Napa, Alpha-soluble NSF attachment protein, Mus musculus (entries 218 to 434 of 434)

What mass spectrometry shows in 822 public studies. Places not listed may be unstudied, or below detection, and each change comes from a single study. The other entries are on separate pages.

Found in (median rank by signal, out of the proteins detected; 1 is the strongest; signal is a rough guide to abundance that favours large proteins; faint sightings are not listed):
• Th2 cells — #1400 of 7200 (2 studies, 1400 to 1500)
• cortical cultures — #1100 of 4200 (1 study)
• cultured hippocampal neurons — #1200 of 4400 (1 study)
• IMG microglial cells — #1500 of 7700 (2 studies)
• E0771 cells — #1400 of 6000 (1 study)
• muscle-tendon junction — #1000 of 3400 (1 study)
• primary hepatocytes — #1200 of 4900 (2 studies, 1200 to 1300)
• right ventricle — #1200 of 4900 (3 studies)
• hematopoietic progenitor cells — #1400 of 6600 (1 study)
• primary myoblasts — #1300 of 5000 (2 studies, 790 to 1700)
• left ventricle — #1200 of 4900 (4 studies, 1200 to 1500)
• naive CD4+ T cells — #1000 of 3500 (4 studies, 470 to 2500)
• cecal submucosal edema — #800 of 2100 (1 study)
• femur — #1100 of 3700 (2 studies, 660 to 1500)
• cecum — #1200 of 4200 (1 study)
• activated T cells — #850 of 2300 (1 study)
• ileum — #1100 of 3800 (2 studies, 760 to 1400)
• kidney — #1300 of 5100 (26 studies, middle half 1100 to 1400)
• tail tendon — #870 of 2300 (1 study)
• skeletal muscle fibers — #780 of 1800 (1 study)
• liver — #1300 of 4800 (86 studies, middle half 1100 to 1500)
• aorta — #1200 of 4000 (4 studies, 700 to 2000)
• leukemia stem cells — #1400 of 6100 (2 studies, 1000 to 1900)
• rectus femoris muscle — #960 of 2700 (1 study)
• morula — #1200 of 4300 (2 studies, 1100 to 1400)
• mIMCD-3 cells — #1300 of 5100 (2 studies, 1200 to 1500)
• forearm bone — #1500 of 6400 (1 study)
• tendon — #1100 of 3600 (1 study)
• soleus muscle — #1300 of 4500 (6 studies, 1100 to 1800)
• extensor digitorum longus muscle — #1100 of 3400 (2 studies, 910 to 1300)
• pancreatic cancer cells — #1600 of 7100 (1 study)
• lacrimal gland — #740 of 1500 (1 study)
• spermatogonia — #1700 of 7300 (1 study)
• blastocyst — #1300 of 4400 (3 studies, 860 to 1800)
• lung adenocarcinoma cells — #1500 of 5500 (1 study)
• activated splenocytes — #1400 of 5000 (1 study)
• proximal colon — #1500 of 5900 (1 study)
• MH22a cells — #1600 of 6300 (1 study)
• skin — #1000 of 2600 (4 studies, 900 to 1100)
• saliva — #1000 of 2700 (1 study)
• heart — #1200 of 3700 (31 studies, middle half 1100 to 1400)
• 3T3-L1 adipocytes — #1100 of 3000 (1 study)
• LLC cells — #1500 of 5500 (1 study)
• pelvis — #1500 of 6100 (1 study)
• bone marrow pro/pre-B cells — #1300 of 4200 (1 study)
• 8-cell embryo — #870 of 1900 (4 studies, 810 to 1200)
• bone marrow neutrophils — #1300 of 4000 (3 studies, 670 to 1300)
• bone marrow monocytes — #1300 of 4100 (1 study)
• 4-cell embryo — #910 of 2000 (3 studies, 480 to 990)
• cone photoreceptors — #680 of 1100 (1 study)
• colon — #1200 of 3400 (11 studies, middle half 1100 to 1400)
• colon (Mus musculus with Citrobacter rodentium) — #1400 of 4700 (1 study)
• hippocampal slice culture — #860 of 1800 (1 study)
• aortic arch — #900 of 1900 (2 studies, 660 to 1100)
• distal colon — #1600 of 6000 (1 study)
• cortical GFP-negative cells — #1300 of 3900 (2 studies, 960 to 1600)
• metaphase II oocytes — #830 of 1600 (1 study)
• Hepa 1-6 cells — #1600 of 6100 (2 studies, 1200 to 2000)
• cerebral microvessels — #990 of 2300 (1 study)
• Th17 cells — #1400 of 4600 (2 studies, 840 to 2000)
• hepatocytes — #1300 of 3900 (5 studies, 490 to 2100)
• right atrium — #1600 of 5500 (2 studies, 1300 to 1900)
• Hoxb8-FL cells — #1100 of 2600 (1 study)
• blood basophils — #1300 of 3700 (1 study)
• embryo head — #1800 of 7400 (1 study)
• fetal liver HSPCs — #1300 of 3800 (1 study)
• mammary tumor cells — #1100 of 2800 (2 studies, 610 to 1700)
• aortic root — #1100 of 2400 (1 study)
• left atrium — #1600 of 5300 (2 studies, 1200 to 1900)
• heart left ventricle — #1500 of 4600 (4 studies, 950 to 2100)
• glomerulus — #1400 of 4200 (5 studies, 870 to 2600)
• cardiomyocytes — #1700 of 5800 (2 studies, 1200 to 2100)
• Hoxb8 progenitor cells — #1500 of 4800 (1 study)
• Hoxb8-derived neutrophils — #1400 of 3900 (1 study)
• CGR8 cells — #1700 of 6000 (1 study)
• tibialis anterior muscle — #990 of 2000 (3 studies, 870 to 1200)
• gastrocnemius muscle — #1200 of 3100 (6 studies, 1100 to 1400)
• splenic CD4+ T cells — #940 of 1700 (1 study)
• cancer-associated fibroblasts — #1700 of 5500 (1 study)
• cortical astrocytes — #1900 of 6500 (1 study)
• naive CD8+ T cells — #1600 of 4700 (2 studies, 1400 to 1800)
• LM3 cells — #1800 of 5800 (1 study)
• synovial fluid — #1000 of 2000 (1 study)
• KPK cells — #1500 of 3700 (1 study)
• Pfa1 cells — #1500 of 4100 (1 study)
• bone marrow inflammatory monocytes — #2000 of 6700 (1 study)
• NSC-34 cells — #1900 of 6300 (1 study)
• quadriceps muscle — #1400 of 3100 (3 studies, 590 to 1500)
• spinal cord stem cell cultures — #1800 of 4900 (1 study)
• suprachiasmatic nucleus — #1000 of 1500 (1 study)
• C2C12 myoblasts — #1100 of 1700 (1 study)
• MEF cells — #1900 of 5100 (1 study)
• Pfa1 embryonic fibroblasts — #1400 of 2800 (1 study)
• blood plasma — #1400 of 2400 (1 study)
• heart infarct border zone — #1500 of 2900 (1 study)
• flexor digitorum brevis muscle — #1200 of 1700 (1 study)
• kidney abscess (Mus musculus with Staphylococcus aureus) — #1400 of 2100 (1 study)
• KP-1 cells — #1800 of 3600 (1 study)
• intestinal crypts — #1900 of 3800 (2 studies, 1100 to 2700)
• cerebrospinal fluid — #1700 of 2800 (1 study)
• hippocampal graft (Homo sapiens with Mus musculus) — #2800 of 7600 (1 study)
• blood myeloid cells — #3500 of 6000 (1 study)
• mammary xenograft tumor (Homo sapiens with Mus musculus) — #4800 of 8100 (1 study)

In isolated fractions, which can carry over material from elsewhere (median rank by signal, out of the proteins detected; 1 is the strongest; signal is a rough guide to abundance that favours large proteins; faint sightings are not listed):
• MIN6 cells, culture medium — #120 of 1100 (1 study)
• brain, synaptosomes — #170 of 1800 (1 study)
• bone marrow-derived macrophages, phagosomes — #190 of 2100 (1 study)
• striatum, extracellular vesicles — #140 of 790 (1 study)
• small intestinal epithelial cells, membranes — #410 of 6400 (1 study)
• bone marrow, membranes — #500 of 8500 (1 study)
• striatum, synaptosomes — #500 of 7800 (1 study)
• cortical neuron neurites, neurites — #400 of 4500 (1 study)
• E0771 LM2 cells, plasma membrane — #360 of 3300 (1 study)
• embryonic fibroblasts, membranes — #380 of 3700 (1 study)
• mesothelial cells, membranes — #500 of 6000 (1 study)
• cerebral cortex, synaptosomes — #590 of 8100 (1 study)
• dermal microvascular endothelial cells, extracellular vesicles — #380 of 3300 (1 study)
• brain microvessels, microvascular fragments — #640 of 9100 (1 study)
• hippocampus, synaptosomes — #390 of 3100 (5 studies, 110 to 530)
• hippocampus, FACS-sorted mossy fiber synaptosomes — #350 of 2400 (1 study)
• cerebral cortex, synaptoneurosomes — #520 of 5500 (2 studies, 520 to 530)
• brain, extracellular vesicles — #330 of 2100 (3 studies, 280 to 340)
• testis, 80S ribosomes — #270 of 1400 (1 study)
• RAW264.7 cells, phagosomes — #380 of 2800 (1 study)
• hippocampus, cytosol — #650 of 7800 (1 study)
• B16-F1 cells, extracellular vesicles — #280 of 1500 (1 study)
• inferior colliculus, synaptosome-enriched P2 fraction — #520 of 4700 (1 study)
• B16-F10 cells, extracellular vesicles — #300 of 1500 (1 study)
• primary myoblasts, cytoplasm — #490 of 3800 (1 study)
• cerebral cortex, cytosol — #730 of 8200 (1 study)
• brain and spinal cord, myelin — #540 of 4400 (1 study)
• heart, membranes — #580 of 4900 (1 study)
• cerebellum, synaptic membranes — #460 of 3000 (1 study)
• brain, synaptic vesicles — #470 of 3100 (1 study)
• brain, synaptoneurosomes — #580 of 4300 (1 study)
• skeletal muscle, soluble fraction — #490 of 3100 (1 study)
• hippocampus, P2 membrane fraction — #480 of 2900 (1 study)
• GT1-7 cells, light organelle pellet — #540 of 3500 (1 study)
• macrophages, ribosomes — #350 of 1400 (1 study)
• cortical neuron soma, soma — #720 of 5800 (1 study)
• adipocytes, extracellular vesicles — #410 of 1800 (1 study)
• T-cell blasts, T-cell immunological synaptosomes — #560 of 3300 (1 study)
• MH-S cells, extracellular vesicles — #650 of 4300 (1 study)
• brain, membranes — #630 of 3900 (3 studies, 130 to 920)
• brain, mitochondria — #490 of 2400 (3 studies, 400 to 610)
• synaptosomes — #560 of 3000 (1 study)
• hepatic stellate cells, membranes — #630 of 3900 (1 study)
• pancreas, soluble fraction — #650 of 4000 (1 study)
• striatum synaptosomes, synaptosomes — #520 of 2500 (1 study)
• placenta, extracellular vesicles — #370 of 1200 (1 study)
• liver, extracellular vesicles — #390 of 1400 (1 study)
• B16-F1R2 cells, extracellular vesicles — #430 of 1500 (1 study)
• gastrocnemius muscle, soluble fraction — #730 of 4300 (1 study)
• spinal cord, insoluble fraction — #690 of 3800 (1 study)
• liver, cytoplasm — #920 of 6600 (1 study)
• bone marrow, cytoplasm — #990 of 7300 (1 study)
• hippocampus, synaptic membranes — #630 of 2900 (1 study)
• retina, membranes — #760 of 4200 (1 study)
• C2C12 cells, cytoplasm — #1000 of 6900 (1 study)
• striatum, synaptic membranes — #630 of 2700 (2 studies, 450 to 810)
• liver, mitochondria — #580 of 2200 (1 study)
• prefrontal cortex, synaptic membranes — #690 of 3100 (1 study)
• GT1-7 cells, mitochondria — #760 of 3400 (1 study)
• gonadal white adipocytes, culture medium — #1100 of 6900 (1 study)
• bone marrow neutrophils, neutrophil extracellular traps — #900 of 4600 (1 study)
• frontal cortex, synaptosomes — #750 of 3100 (1 study)
• T-cell blasts, exosomes — #750 of 3100 (1 study)
• brown adipose tissue, mitochondria — #920 of 4300 (1 study)
• brain, nucleus — #810 of 3100 (1 study)
• embryonic stem cells, chromatin — #1100 of 5700 (2 studies, 1000 to 1200)
• J774 macrophages, light membranes — #840 of 3100 (1 study)
• epiblast stem cells, chromatin — #1000 of 4000 (1 study)
• bone marrow neutrophils, neutrophil extracellular traps (Mus musculus with SFTS virus) — #1000 of 4200 (1 study)
• early differentiated embryonic stem cells, chromatin — #1000 of 4200 (1 study)
• mesothelial cells, cytosol — #1000 of 4200 (1 study)
• kidney, nuclear extract — #1400 of 7200 (1 study)
• lung, nuclear extract — #1400 of 7400 (1 study)
• astrocytes, culture medium — #1000 of 3400 (1 study)
• stem cells, chromatin — #1200 of 4600 (1 study)
• embryonic stem cells, nucleus — #1700 of 6700 (1 study)
• liver, nuclear extract — #1600 of 6500 (1 study)
• brain endothelial cells, extracellular vesicles — #1500 of 4900 (1 study)

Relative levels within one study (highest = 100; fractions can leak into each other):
• brain 100, liver 47, kidney 43
• brain 100, gonadal adipose tissue 51, subcutaneous white adipose tissue 47, skeletal muscle 37, down to small intestine 22
• dorsal spinal cord 100, dorsal root ganglion 63, sciatic nerve 59, paw skin 37

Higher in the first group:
• 4 weeks vs 1 week of age — brain of C57BL/6J mice — 2-fold (n=9)
• sorafenib vs DMSO — C2C12 mouse myotubes — 1.7-fold (n=3)
• Cstb knockout vs wild type — cerebellar synaptosomes of postnatal day 14 mice — 2.5-fold (n=5)
• high-fat diet with ethanol in drinking water vs untreated — peptidisc membrane protein library from liver of mice — 8.6-fold (n=3)
• hepatocyte-specific Atg7 knockout vs control — cytoplasmic fraction of livers from 3-month-old C57BL/6 mice — 1.5-fold
• day 21 vs day 7 of osteogenic differentiation — matrix vesicles isolated from extracellular matrix of MC3T3-E1 mouse osteoblast cultures — 1.4-fold (n=3)
• postnatal day 15 vs day 10 — oocytes isolated from mouse ovaries — 1.8-fold (n=6)
• 24 h 2D culture of primary hepatocytes vs whole liver — primary hepatocytes isolated from liver of adult male C57BL/6NTac mice and 2D-cultured vs liver of adult male C57BL/6NTac mice — 1.8-fold (n=8)
• IFN-γ activation vs resting — phagosomes isolated from RAW264.7 mouse macrophages — 1.5-fold (n=3)
• smooth muscle-specific LRP1 knockout vs wild type — superior mesenteric artery of 14-week-old mice — 2.6-fold (n=4)

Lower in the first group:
• obese vs lean mice, ultracentrifugation-isolated AdEVs — adipocyte-derived extracellular vesicles from epididymal white adipose tissue of male C57BL/6J mice, isolated by ultracentrifugation — 1.6-fold (n=4)
• blastocyst vs full-grown oocyte — blastocysts from C57BL/6J female x PWK/PhJ male mice, cultured in vitro from 8-cell embryos vs full-grown oocytes of C57BL/6J female mice — 1.7-fold (n=2)
• Beng50 vs untreated, wild-type cells — cultured mouse cells with wild-type ZNG1 — 1.7-fold (n=4)
• ZNG1 mutant vs wild type, both with Beng50 — cultured mouse cells with mutant ZNG1 vs cultured mouse cells with wild-type ZNG1 — 1.8-fold (n=4)
• 4F mini-oocytes (day 21) vs in vivo fully grown oocytes — oocyte-like cells (mini-oocytes) induced in culture from mouse embryonic stem cells vs fully grown oocytes collected from ovaries of mice — 2.2-fold (n=3)
• 8F mini-oocytes (day 21) vs in vivo fully grown oocytes — oocyte-like cells (mini-oocytes) induced in culture from mouse embryonic stem cells vs fully grown oocytes collected from ovaries of mice — 1.7-fold (n=3)
• R6/2 vs non-carrier, both with astrocyte-targeted ZFP — striatum of mice — 1.8-fold (n=3)

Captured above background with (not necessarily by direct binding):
• 10 µM sterculic acid vs vehicle, no LPS — streptavidin pull-downs of biotin-tetrazine clicked proteins from mouse DC2.4 dendritic cells — 7.5-fold (n=3)
• 10 µM sterculic acid vs vehicle, both after 100 ng/mL LPS for 24 h — streptavidin pull-downs of biotin-tetrazine clicked proteins from mouse DC2.4 dendritic cells — 5.6-fold (n=3)
• AP-2α pull-down vs control IgG — anti-AP-2α pull-downs from embryonic mouse telencephalon (cortex) lysates vs anti-IgG pull-downs from embryonic mouse telencephalon (cortex) lysates — quantified only in AP-2α pull-down (n=5)
• anti-GR pull-down vs IgG pull-down, in wild-type cells — anti-GR ChIP pull-downs from mouse embryonic fibroblasts — quantified only in wild-type GR (n=3)
• wild-type Cplx4 peptide pull-down vs SNARE-binding-deficient mutant Cplx4 peptide pull-down — Cplx4 peptide affinity purifications from detergent extracts of adult mouse retina — 7.2-fold (n=6, technical repeats)

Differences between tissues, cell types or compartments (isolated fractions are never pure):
• MoVes vs small EVs — extracellular vesicles from mouse 4T1 breast cancer cells — 1.7-fold lower (n=3)
• MoVes vs large EVs — extracellular vesicles from mouse 4T1 breast cancer cells — 1.6-fold lower (n=3)
• MDVs vs parental mitochondria, PINK1 knockout — Mus musculus brain — 6-fold lower (n=3)
• isolated brain endothelial cells vs full brain tissue — Mus musculus — 2.1-fold lower (n=4)
• dorsal spinal cord vs dorsal root ganglia — Mus musculus — 1.6-fold higher (n=6)
• kidney vs brain — Mus musculus — 2.4-fold lower (n=2)
• liver vs brain — Mus musculus — 2.1-fold lower (n=2)
• lung vs liver — Mus musculus membranes — 2.8-fold higher (n=3)
• nucleus vs whole cell input — mouse neural stem cells — 1.7-fold lower (n=4)
• outer nuclear layer vs photoreceptor segments, in control mice — Mus musculus — 2.6-fold lower (n=6)
• exosomes vs parental cell lysate — Mus musculus T-cell blasts — 2.9-fold higher (n=3)